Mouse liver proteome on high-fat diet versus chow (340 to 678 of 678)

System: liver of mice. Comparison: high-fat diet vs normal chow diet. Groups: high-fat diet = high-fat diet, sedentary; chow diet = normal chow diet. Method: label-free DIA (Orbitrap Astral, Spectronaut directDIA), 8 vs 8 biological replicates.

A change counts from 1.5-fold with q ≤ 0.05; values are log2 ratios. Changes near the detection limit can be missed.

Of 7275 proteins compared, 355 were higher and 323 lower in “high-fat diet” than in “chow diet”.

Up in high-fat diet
Prg2 Bone marrow proteoglycan — +0.8, 8/8 agree
Pex11a Peroxisomal membrane protein 11A — +0.8, 8/8 agree
Lcp2 Lymphocyte cytosolic protein 2 — +0.8, 8/8 agree
Specc1 Cytospin-B — +0.8, 5/5 agree
Siglec1 Sialoadhesin — +0.8, 8/8 agree
Lbp Lipopolysaccharide-binding protein — +0.8, 8/8 agree
Arhgap25 Rho GTPase-activating protein 25 — +0.8, 8/8 agree
Cd74 H-2 class II histocompatibility antigen gamma chain — +0.8, 7/8 agree
Prune1 Exopolyphosphatase PRUNE1 — +0.8, 8/8 agree
Sult1c2 Sulfotransferase 1C2 — +0.8, 8/8 agree
Apoe Apolipoprotein E — +0.8, 8/8 agree
Rdh5 Retinol dehydrogenase 5 — +0.8, 8/8 agree
Serpinh1 Serpin H1 — +0.8, 8/8 agree
Fcer1g High affinity immunoglobulin epsilon receptor subunit gamma — +0.8, 7/7 agree
Atg10 Ubiquitin-like-conjugating enzyme ATG10 — +0.8, 8/8 agree
Sirpa Tyrosine-protein phosphatase non-receptor type substrate 1 — +0.8, 7/8 agree
Gimd1 GTPase IMAP family member GIMD1 — +0.8, 8/8 agree
Oas3 2'-5'-oligoadenylate synthase 3 — +0.8, 8/8 agree
Tubb2a Tubulin beta-2A chain — +0.8, 8/8 agree
Usp18 Ubl carboxyl-terminal hydrolase 18 — +0.8, 7/7 agree
Cd5l CD5 antigen-like — +0.8, 7/8 agree
Colec11 Collectin-11 — +0.8, 8/8 agree
Ifit1 Antiviral innate immune response effector IFIT1 — +0.8, 8/8 agree
Zbp1 Z-DNA-binding protein 1 — +0.8, 8/8 agree
Cd180 CD180 antigen — +0.8, 8/8 agree
Fabp7 Fatty acid-binding protein, brain — +0.8, 8/8 agree
Abcd1 ATP-binding cassette sub-family D member 1 — +0.8, 8/8 agree
Pyhin1 Pyrin and HIN domain-containing protein 1 — +0.7, 8/8 agree
Gm12250 Interferon-gamma-inducible GTPase 10 — +0.7, 8/8 agree
F8 Coagulation factor VIII — +0.7, 7/8 agree
Rhpn2 Rhophilin-2 — +0.7, 8/8 agree
Dnmt3a DNA (cytosine-5)-methyltransferase 3A — +0.7, 8/8 agree
Fam107b Protein FAM107B — +0.7, 8/8 agree
Rac2 Ras-related C3 botulinum toxin substrate 2 — +0.7, 8/8 agree
Abcb4 Phosphatidylcholine translocator ABCB4 — +0.7, 8/8 agree
Gvin1 Interferon-induced very large GTPase 1 — +0.7, 8/8 agree
Sytl4 Synaptotagmin-like protein 4 — +0.7, 8/8 agree
Chchd6 MICOS complex subunit Mic25 — +0.7, 7/8 agree
Nol3 Nucleolar protein 3 — +0.7, 7/8 agree
Tmsb10 Thymosin beta-10 — +0.7, 7/8 agree
Ctps2 CTP synthase 2 — +0.7, 8/8 agree
Gpd2 Glycerol-3-phosphate dehydrogenase, mitochondrial — +0.7, 8/8 agree
Tmsb4x Thymosin beta-4 — +0.7, 8/8 agree
Bloc1s6 Biogenesis of lysosome-related organelles complex 1 subunit 6 — +0.7, 8/8 agree
Hmgb2 High mobility group protein B2 — +0.7, 8/8 agree
Ermp1 Endoplasmic reticulum metallopeptidase 1 — +0.7, 8/8 agree
Dusp3 Dual specificity protein phosphatase 3 — +0.7, 8/8 agree
Cdc42ep1 Cdc42 effector protein 1 — +0.7, 8/8 agree
Comtd1 Catechol O-methyltransferase domain-containing protein 1 — +0.7, 8/8 agree
Fbln2 Fibulin-2 — +0.7, 8/8 agree
Anxa1 Annexin A1 — +0.7, 8/8 agree
Cp Ceruloplasmin — +0.7, 8/8 agree
Fth1 Ferritin heavy chain — +0.7, 8/8 agree
Tppp Tubulin polymerization-promoting protein — +0.7, 8/8 agree
Bdh1 D-beta-hydroxybutyrate dehydrogenase, mitochondrial — +0.7, 8/8 agree
Mterf2 Transcription termination factor 2, mitochondrial — +0.7, 8/8 agree
Fkbp7 Peptidyl-prolyl cis-trans isomerase FKBP7 — +0.7, 8/8 agree
Arhgap18 Rho GTPase-activating protein 18 — +0.7, 8/8 agree
Ncf4 Neutrophil cytosol factor 4 — +0.7, 8/8 agree
Fcgr4 Low affinity immunoglobulin gamma Fc region receptor III-A — +0.7, 8/8 agree
Tgtp2/Tgtp1 T-cell-specific guanine nucleotide triphosphate-binding protein 2 — +0.7, 7/8 agree
Fgr Tyrosine-protein kinase Fgr — +0.7, 8/8 agree
Mxra7 Matrix-remodeling-associated protein 7 — +0.7, 8/8 agree
Nhsl3 NHS-like protein 3 — +0.7, 8/8 agree
Apoc2 Apolipoprotein C-II — +0.7, 8/8 agree
Serpina6 Corticosteroid-binding globulin — +0.7, 8/8 agree
Orm2 Alpha-1-acid glycoprotein 2 — +0.7, 7/8 agree
Rps6ka1 Ribosomal protein S6 kinase alpha-1 — +0.7, 8/8 agree
Slc37a2 Glucose-6-phosphate exchanger SLC37A2 — +0.7, 7/8 agree
C1qb Complement C1q subcomponent subunit B — +0.7, 7/8 agree
Ckap4 Cytoskeleton-associated protein 4 — +0.7, 8/8 agree
Acyp2 Acylphosphatase-2 — +0.7, 8/8 agree
Irf2bp2 Interferon regulatory factor 2-binding protein 2 — +0.7, 8/8 agree
Rnasel 2-5A-dependent ribonuclease — +0.7, 8/8 agree
Cchcr1 Coiled-coil alpha-helical rod protein 1 — +0.7, 7/8 agree
Lamb1 Laminin subunit beta-1 — +0.7, 8/8 agree
Cd300lg CMRF35-like molecule 9 — +0.7, 8/8 agree
Osbpl5 Oxysterol-binding protein-related protein 5 — +0.7, 8/8 agree
H2-Ab1 H-2 class II histocompatibility antigen, A beta chain — +0.7, 7/8 agree
Klhdc7a Kelch domain-containing protein 7A — +0.7, 8/8 agree
Ripk3 Receptor-interacting serine/threonine-protein kinase 3 — +0.7, 7/8 agree
Selenop Selenoprotein P — +0.7, 8/8 agree
Tgm2 Protein-glutamine gamma-glutamyltransferase 2 — +0.7, 8/8 agree
Haus5 HAUS augmin-like complex subunit 5 — +0.7, 8/8 agree
Myo1f Unconventional myosin-If — +0.7, 8/8 agree
Irak3 Interleukin-1 receptor-associated kinase 3 — +0.7, 8/8 agree
Dhdds Dehydrodolichyl diphosphate synthase complex subunit Dhdds — +0.7, 8/8 agree
Abhd5 1-acylglycerol-3-phosphate O-acyltransferase ABHD5 — +0.7, 8/8 agree
B4galt5 Beta-1,4-galactosyltransferase 5 — +0.7, 8/8 agree
Gk Glycerol kinase — +0.7, 8/8 agree
Ttf2 Transcription termination factor 2 — +0.7, 7/7 agree
Inhbe Inhibin beta E chain — +0.7, 8/8 agree
Lgals3bp Galectin-3-binding protein — +0.7, 8/8 agree
Arpin Arpin — +0.7, 8/8 agree
Isg15 Ubiquitin-like protein ISG15 — +0.7, 8/8 agree
Ankrd40 Ankyrin repeat domain-containing protein 40 — +0.7, 8/8 agree
Oit3 Oncoprotein-induced transcript 3 protein — +0.7, 8/8 agree
Coro1a Coronin-1A — +0.7, 8/8 agree
Pde4d 3',5'-cyclic-AMP phosphodiesterase 4D — +0.7, 8/8 agree
Tent2 Poly(A) RNA polymerase GLD2 — +0.7, 7/7 agree
Dhrsx Polyprenol dehydrogenase — +0.7, 8/8 agree
Ap1g2 AP-1 complex subunit gamma-like 2 — +0.7, 8/8 agree
Lacc1 Purine nucleoside phosphorylase LACC1 — +0.7, 7/8 agree
Acad11 Acyl-CoA dehydrogenase family member 11 — +0.7, 8/8 agree
Gmip GEM-interacting protein — +0.7, 8/8 agree
Enpp2 Autotaxin — +0.7, 8/8 agree
Smarcad1 SWI/SNF-related matrix-associated actin-dependent regulator of chromatin subfamily A containing DEAD/H box 1 — +0.7, 8/8 agree
Pitpnm1 Membrane-associated phosphatidylinositol transfer protein 1 — +0.7, 6/8 agree
Bin2 Bridging integrator 2 — +0.7, 8/8 agree
Sod3 Extracellular superoxide dismutase [Cu-Zn] — +0.7, 8/8 agree
Rcn3 Reticulocalbin-3 — +0.7, 8/8 agree
F13a1 Coagulation factor XIII A chain — +0.7, 8/8 agree
Cgref1 Cell growth regulator with EF hand domain protein 1 — +0.6, 7/8 agree
Tagln2 Transgelin-2 — +0.6, 8/8 agree
Pet117 Protein PET117 homolog, mitochondrial — +0.6, 8/8 agree
Prkca Protein kinase C alpha type — +0.6, 8/8 agree
Atp2b2 Plasma membrane calcium-transporting ATPase 2 — +0.6, 7/8 agree
Jpt2 Jupiter microtubule associated homolog 2 — +0.6, 8/8 agree
Evpl Envoplakin — +0.6, 8/8 agree
Vwa8 von Willebrand factor A domain-containing protein 8 — +0.6, 8/8 agree
Apbb1ip Amyloid beta A4 precursor protein-binding family B member 1-interacting protein — +0.6, 8/8 agree
Itih4 Inter alpha-trypsin inhibitor, heavy chain 4 — +0.6, 8/8 agree
Osmr Oncostatin-M-specific receptor subunit beta — +0.6, 8/8 agree
Slc17a4 Probable small intestine urate exporter — +0.6, 8/8 agree
Prkch Protein kinase C eta type — +0.6, 8/8 agree
Ano6 Anoctamin-6 — +0.6, 8/8 agree
Cmpk2 UMP-CMP kinase 2, mitochondrial — +0.6, 8/8 agree
Pnpla2 Patatin-like phospholipase domain-containing protein 2 — +0.6, 8/8 agree
RO60 RNA-binding protein Ro60 — +0.6, 8/8 agree
Esr1 Estrogen receptor — +0.6, 8/8 agree
Hsd17b4 Peroxisomal multifunctional enzyme type 2 — +0.6, 8/8 agree
Gpx4 Phospholipid hydroperoxide glutathione peroxidase GPX4 — +0.6, 8/8 agree
Sowahc Ankyrin repeat domain-containing protein SOWAHC — +0.6, 8/8 agree
R3hdm2 R3H domain-containing protein 2 — +0.6, 8/8 agree
Blzf1 Golgin-45 — +0.6, 8/8 agree
Ehhadh Peroxisomal bifunctional enzyme — +0.6, 8/8 agree
Ccdc88b Coiled-coil domain-containing protein 88B — +0.6, 7/8 agree
Natd1 Protein NATD1 — +0.6, 7/8 agree
Limd1 LIM domain-containing protein 1 — +0.6, 8/8 agree
Rasgrp2 RAS guanyl-releasing protein 2 — +0.6, 8/8 agree
Rnpepl1 Aminopeptidase RNPEPL1 — +0.6, 7/8 agree
Ftl1 Ferritin light chain 1 — +0.6, 8/8 agree
Skap2 Src kinase-associated phosphoprotein 2 — +0.6, 8/8 agree
Gpx7 Glutathione peroxidase 7 — +0.6, 7/8 agree
Sting1 Stimulator of interferon genes protein — +0.6, 8/8 agree
Was Actin nucleation-promoting factor WAS — +0.6, 8/8 agree
Pros1 Vitamin K-dependent protein S — +0.6, 8/8 agree
Myo9b Unconventional myosin-IXb — +0.6, 8/8 agree
Pik3ap1 Phosphoinositide 3-kinase adapter protein 1 — +0.6, 8/8 agree
Cd48 CD48 antigen — +0.6, 8/8 agree
Col14a1 Collagen alpha-1(XIV) chain — +0.6, 7/8 agree
Slfn5 Schlafen family member 5 — +0.6, 8/8 agree
Rab18 Ras-related protein Rab-18 — +0.6, 8/8 agree
Atr Serine/threonine-protein kinase ATR — +0.6, 7/7 agree
Slc4a4 Electrogenic sodium bicarbonate cotransporter 1 — +0.6, 8/8 agree
Vil1 Villin-1 — +0.6, 8/8 agree
Sptlc1 Serine palmitoyltransferase 1 — +0.6, 7/8 agree
Pepd Xaa-Pro dipeptidase — +0.6, 8/8 agree
Nhlrc1 E3 ubiquitin-protein ligase NHLRC1 — +0.6, 8/8 agree
Dtnbp1 Dysbindin — +0.6, 8/8 agree
Ankrd44 Serine/threonine-protein phosphatase 6 regulatory ankyrin repeat subunit B — +0.6, 8/8 agree
Elovl5 Very long chain fatty acid elongase 5 — +0.6, 7/8 agree
Pakap PALM2-AKAP2 fusion protein — +0.6, 8/8 agree
Gss Glutathione synthetase — +0.6, 8/8 agree
Nudt1 Oxidized purine nucleoside triphosphate hydrolase — +0.6, 8/8 agree
Rarres2 Retinoic acid receptor responder protein 2 — +0.6, 8/8 agree
Acot8 Acyl-coenzyme A thioesterase 8 — +0.6, 8/8 agree
Rint1 RAD50-interacting protein 1 — +0.6, 8/8 agree
Paox Peroxisomal N(1)-acetyl-spermine/spermidine oxidase — +0.6, 8/8 agree
Cfb Complement factor B — +0.6, 7/8 agree
Wdr73 Integrator complex assembly factor WDR73 — +0.6, 8/8 agree
Tmem176b Transmembrane protein 176B — +0.6, 8/8 agree
Adam17 Disintegrin and metalloproteinase domain-containing protein 17 — +0.6, 8/8 agree
Mlkl Mixed lineage kinase domain-like protein — +0.6, 7/8 agree
Rnaseh2b Ribonuclease H2 subunit B — +0.6, 8/8 agree
Gsta1 Glutathione S-transferase A1 — +0.6, 7/8 agree
Entpd5 Ectonucleoside triphosphate diphosphohydrolase 5 — +0.6, 8/8 agree
Synpo Synaptopodin — +0.6, 8/8 agree
Aifm2 Ferroptosis suppressor protein 1 — +0.6, 8/8 agree
P01750 Ig heavy chain V region 102 — +0.6, 7/8 agree
Med11 Mediator of RNA polymerase II transcription subunit 11 — +0.6, 8/8 agree
Mrtfb Myocardin-related transcription factor B — +0.6, 8/8 agree
Kcmf1 E3 ubiquitin-protein ligase KCMF1 — +0.6, 6/8 agree
Epha2 Ephrin type-A receptor 2 — +0.6, 8/8 agree
Bloc1s4 Biogenesis of lysosome-related organelles complex 1 subunit 4 — +0.6, 8/8 agree

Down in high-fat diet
H1-2 Histone H1.2 — -0.8, 8/8 agree
Rps26 Small ribosomal subunit protein eS26 — -0.8, 8/8 agree
Tlcd1 TLC domain-containing protein 1 — -0.8, 8/8 agree
Rpl23a Large ribosomal subunit protein uL23 — -0.8, 8/8 agree
Tmem161b Transmembrane protein 161B — -0.8, 8/8 agree
Epb41l5 Band 4.1-like protein 5 — -0.8, 8/8 agree
Cyp2j5 Cytochrome P450 2J5 — -0.8, 8/8 agree
Rpl35 Large ribosomal subunit protein uL29 — -0.8, 8/8 agree
Mfsd3 Major facilitator superfamily domain-containing protein 3 — -0.8, 8/8 agree
Lgals9 Galectin-9 — -0.8, 8/8 agree
Rps8 Small ribosomal subunit protein eS8 — -0.8, 8/8 agree
Rps9 Small ribosomal subunit protein uS4 — -0.8, 8/8 agree
Cav2 Caveolin-2 — -0.8, 8/8 agree
Dlg3 Disks large homolog 3 — -0.8, 8/8 agree
Adipor2 Adiponectin receptor protein 2 — -0.8, 8/8 agree
Cd163 Scavenger receptor cysteine-rich type 1 protein M130 — -0.8, 3/3 agree
Mrpl35 Large ribosomal subunit protein bL35m — -0.8, 8/8 agree
Afmid Kynurenine formamidase — -0.7, 8/8 agree
Rps25 Small ribosomal subunit protein eS25 — -0.7, 8/8 agree
Trim21 E3 ubiquitin-protein ligase TRIM21 — -0.7, 8/8 agree
Nags N-acetylglutamate synthase, mitochondrial — -0.7, 8/8 agree
Hao1 2-Hydroxyacid oxidase 1 — -0.7, 8/8 agree
Ifitm2 Interferon-induced transmembrane protein 2 — -0.7, 8/8 agree
C8a Complement component C8 alpha chain — -0.7, 8/8 agree
Fam210b Protein FAM210B, mitochondrial — -0.7, 8/8 agree
Rpl13 Large ribosomal subunit protein eL13 — -0.7, 8/8 agree
Unc13b Protein unc-13 homolog B — -0.7, 8/8 agree
Galc Galactocerebrosidase — -0.7, 8/8 agree
Rpl19 Large ribosomal subunit protein eL19 — -0.7, 8/8 agree
Gnmt Glycine N-methyltransferase — -0.7, 8/8 agree
Rpl32 Large ribosomal subunit protein eL32 — -0.7, 8/8 agree
Timm17b Mitochondrial import inner membrane translocase subunit Tim17-B — -0.7, 8/8 agree
Stx17 Syntaxin-17 — -0.7, 8/8 agree
Cldnd1 Claudin domain-containing protein 1 — -0.7, 8/8 agree
Tpst1 Protein-tyrosine sulfotransferase 1 — -0.7, 8/8 agree
Rpl14 Large ribosomal subunit protein eL14 — -0.7, 8/8 agree
Letmd1 LETM1 domain-containing protein 1 — -0.7, 8/8 agree
Romo1 Reactive oxygen species modulator 1 — -0.7, 8/8 agree
Nfix Nuclear factor 1 X-type — -0.7, 8/8 agree
Ei24 Etoposide-induced protein 2.4 — -0.7, 8/8 agree
Alg12 Dol-P-Man:Man(7)GlcNAc(2)-PP-Dol alpha-1,6-mannosyltransferase — -0.7, 8/8 agree
Cpq Carboxypeptidase Q — -0.7, 8/8 agree
Acsl4 Long-chain-fatty-acid--CoA ligase 4 — -0.7, 8/8 agree
Alas2 5-aminolevulinate synthase, erythroid-specific, mitochondrial — -0.7, 8/8 agree
Rpl39 Large ribosomal subunit protein eL39 — -0.7, 8/8 agree
Plcxd2 PI-PLC X domain-containing protein 2 — -0.7, 7/7 agree
Mef2d Myocyte-specific enhancer factor 2D — -0.7, 6/6 agree
Ca5b Carbonic anhydrase 5B, mitochondrial — -0.7, 8/8 agree
Cyp2c40 Cytochrome P450 2C40 — -0.7, 8/8 agree
Rpl3 Large ribosomal subunit protein uL3 — -0.7, 8/8 agree
Clec3b Tetranectin — -0.7, 8/8 agree
H2ac21 Histone H2A type 2-B — -0.7, 8/8 agree
Rpl18 Large ribosomal subunit protein eL18 — -0.7, 8/8 agree
Rpf2 Ribosome production factor 2 homolog — -0.7, 8/8 agree
Rpl27 Large ribosomal subunit protein eL27 — -0.7, 8/8 agree
Rpl4 Large ribosomal subunit protein uL4 — -0.7, 8/8 agree
Rpl22l1 Ribosomal protein eL22-like 1 — -0.7, 8/8 agree
Slc2a8 Solute carrier family 2, facilitated glucose transporter member 8 — -0.7, 7/7 agree
Ugt2a3 UDP-glucuronosyltransferase 2A3 — -0.7, 8/8 agree
Ostc Oligosaccharyltransferase complex subunit OSTC — -0.7, 8/8 agree
Cldn12 Claudin-12 — -0.7, 8/8 agree
Cyp27a1 Sterol 26-hydroxylase, mitochondrial — -0.7, 8/8 agree
Cyp4f3 Cytochrome P450 4F3 — -0.7, 8/8 agree
Clcn7 H(+)/Cl(-) exchange transporter 7 — -0.7, 7/7 agree
Scap Sterol regulatory element-binding protein cleavage-activating protein — -0.7, 8/8 agree
Mrpl20 Large ribosomal subunit protein bL20m — -0.7, 8/8 agree
Myo1a Unconventional myosin-Ia — -0.7, 8/8 agree
Tmem63a Mechanosensitive cation channel TMEM63A — -0.7, 7/7 agree
Syt1 Synaptotagmin-1 — -0.7, 7/7 agree
Gne Bifunctional UDP-N-acetylglucosamine 2-epimerase/N-acetylmannosamine kinase — -0.7, 8/8 agree
Rpl13a Large ribosomal subunit protein uL13 — -0.7, 8/8 agree
Slc35a3 UDP-N-acetylglucosamine transporter — -0.7, 8/8 agree
Tmem254 Transmembrane protein 254 — -0.7, 8/8 agree
Ptprf Receptor-type tyrosine-protein phosphatase F — -0.7, 8/8 agree
Rtn3 Reticulon-3 — -0.7, 8/8 agree
Tmem30a Cell cycle control protein 50A — -0.7, 8/8 agree
Marchf6 E3 ubiquitin-protein ligase MARCHF6 — -0.7, 8/8 agree
Prcp Lysosomal Pro-X carboxypeptidase — -0.7, 8/8 agree
Tmem41b Transmembrane protein 41B — -0.7, 8/8 agree
Hsd3b3 3 beta-hydroxysteroid dehydrogenase/Delta 5-->4-isomerase type 3 — -0.7, 8/8 agree
Vamp7 Vesicle-associated membrane protein 7 — -0.7, 8/8 agree
Nhlrc3 NHL repeat-containing protein 3 — -0.7, 8/8 agree
Tmem256 Transmembrane protein 256 — -0.7, 8/8 agree
Mtch1 Mitochondrial carrier homolog 1 — -0.7, 8/8 agree
Erg28 Ergosterol biosynthetic protein 28 homolog — -0.7, 8/8 agree
Ggt6 Glutathione hydrolase 6 — -0.7, 8/8 agree
Pon1 Serum paraoxonase/arylesterase 1 — -0.7, 8/8 agree
Rpl27a Large ribosomal subunit protein uL15 — -0.7, 8/8 agree
Glb1 Beta-galactosidase — -0.7, 8/8 agree
Ocln Occludin — -0.7, 7/7 agree
Clic5 Chloride intracellular channel protein 5 — -0.7, 8/8 agree
Gca Grancalcin — -0.6, 8/8 agree
Myo1b Unconventional myosin-Ib — -0.6, 8/8 agree
Pgap1 GPI inositol-deacylase — -0.6, 8/8 agree
Pgm5 Phosphoglucomutase-like protein 5 — -0.6, 8/8 agree
Galns N-acetylgalactosamine-6-sulfatase — -0.6, 8/8 agree
Galt Galactose-1-phosphate uridylyltransferase — -0.6, 8/8 agree
Tut1 Speckle targeted PIP5K1A-regulated poly(A) polymerase — -0.6, 8/8 agree
Dpep1 Dipeptidase 1 — -0.6, 8/8 agree
Nme6 Nucleoside diphosphate kinase 6 — -0.6, 8/8 agree
Rpl24 Large ribosomal subunit protein eL24 — -0.6, 8/8 agree
Stard4 StAR-related lipid transfer protein 4 — -0.6, 8/8 agree
Acp5 Tartrate-resistant acid phosphatase type 5 — -0.6, 8/8 agree
Znf22 Zinc finger protein 22 — -0.6, 6/6 agree
Slc2a2 Solute carrier family 2, facilitated glucose transporter member 2 — -0.6, 8/8 agree
Fau Ubiquitin-like FUBI-ribosomal protein eS30 fusion protein — -0.6, 8/8 agree
Emc6 ER membrane protein complex subunit 6 — -0.6, 8/8 agree
Cd81 CD81 antigen — -0.6, 8/8 agree
Rpl35a Large ribosomal subunit protein eL33 — -0.6, 8/8 agree
Chid1 Chitinase domain-containing protein 1 — -0.6, 8/8 agree
Rpl36a Large ribosomal subunit protein eL42 — -0.6, 8/8 agree
Rpl34 Large ribosomal subunit protein eL34 — -0.6, 8/8 agree
Llph Protein LLP homolog — -0.6, 8/8 agree
Asgr2 Asialoglycoprotein receptor 2 — -0.6, 8/8 agree
Slc10a5 Sodium/bile acid cotransporter 5 — -0.6, 8/8 agree
Pi4k2a Phosphatidylinositol 4-kinase type 2-alpha — -0.6, 8/8 agree
Mt-Cyb Cytochrome b — -0.6, 8/8 agree
Rpl29 Large ribosomal subunit protein eL29 — -0.6, 8/8 agree
Ppp1r11 E3 ubiquitin-protein ligase PPP1R11 — -0.6, 8/8 agree
Abca8b ABC-type organic anion transporter ABCA8B — -0.6, 8/8 agree
Rps24 Small ribosomal subunit protein eS24 — -0.6, 8/8 agree
Rpl7a Large ribosomal subunit protein eL8 — -0.6, 8/8 agree
Cyp2d9 Cytochrome P450 2D9 — -0.6, 8/8 agree
Syn2 Synapsin-2 — -0.6, 7/7 agree
Dgat2 Diacylglycerol O-acyltransferase 2 — -0.6, 8/8 agree
Cyp2c38 Cytochrome P450 2C38 — -0.6, 8/8 agree
Zdhhc6 Palmitoyltransferase ZDHHC6 — -0.6, 5/5 agree
Rpl21 Large ribosomal subunit protein eL21 — -0.6, 8/8 agree
Cyp2a5 Cytochrome P450 2A5 — -0.6, 7/8 agree
Atp5f1e ATP synthase F(1) complex subunit epsilon, mitochondrial — -0.6, 8/8 agree
Mrps5 Small ribosomal subunit protein uS5m — -0.6, 8/8 agree
Arl8b ADP-ribosylation factor-like protein 8B — -0.6, 8/8 agree
Mtch2 Mitochondrial carrier homolog 2 — -0.6, 8/8 agree
Pard3b Partitioning defective 3 homolog B — -0.6, 8/8 agree
Tmem53 Transmembrane protein 53 — -0.6, 8/8 agree
Rps11 Small ribosomal subunit protein uS17 — -0.6, 8/8 agree
Inmt Indolethylamine N-methyltransferase — -0.6, 8/8 agree
Amy2a5 Pancreatic alpha-amylase 2a5 — -0.6, 7/8 agree
Sft2d2 Vesicle transport protein SFT2B — -0.6, 6/6 agree
Dkc1 H/ACA ribonucleoprotein complex subunit DKC1 — -0.6, 8/8 agree
Rer1 Protein RER1 — -0.6, 8/8 agree
Syvn1 E3 ubiquitin-protein ligase synoviolin — -0.6, 8/8 agree
Upp2 Uridine phosphorylase 2 — -0.6, 6/8 agree
Acsm1 Acyl-coenzyme A synthetase ACSM1, mitochondrial — -0.6, 8/8 agree
Glb1l Beta-galactosidase-1-like protein — -0.6, 8/8 agree
Gys1 Glycogen [starch] synthase, muscle — -0.6, 8/8 agree
Cbr2 Carbonyl reductase [NADPH] 2 — -0.6, 3/3 agree
Snrnp70 U1 small nuclear ribonucleoprotein 70 kDa — -0.6, 8/8 agree
Pla2g15 Lysosomal phospholipase A and acyltransferase — -0.6, 8/8 agree
Kmo Kynurenine 3-monooxygenase — -0.6, 8/8 agree
C7 Complement component C7 — -0.6, 8/8 agree
Arpc1a Actin-related protein 2/3 complex subunit 1A — -0.6, 8/8 agree
Tmco1 Calcium load-activated calcium channel — -0.6, 8/8 agree
Pex11g Peroxisomal membrane protein 11C — -0.6, 8/8 agree